Tetratricopeptide repeat domain 39A (Ttc39a) in Rattus norvegicus

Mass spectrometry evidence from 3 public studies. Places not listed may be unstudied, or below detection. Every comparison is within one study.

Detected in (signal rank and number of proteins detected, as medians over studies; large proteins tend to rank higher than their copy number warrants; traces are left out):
  prostate	no. 920 of 3900 (1 study)
  neurointermediate lobe of pituitary	no. 4700 of 7800 (1 study)
  INS-1E cells	no. 5400 of 10000 (1 study)

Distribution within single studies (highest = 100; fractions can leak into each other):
  fractions of INS-1E cells: cytoplasm 100, whole 27, nucleus 4, membranes 4

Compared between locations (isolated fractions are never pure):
  cytoplasm vs total lysate, in Rattus norvegicus INS-1E cells: 2.7-fold higher (n=3)
  membrane fraction vs total lysate, in Rattus norvegicus INS-1E cells: 7.2-fold lower (n=3)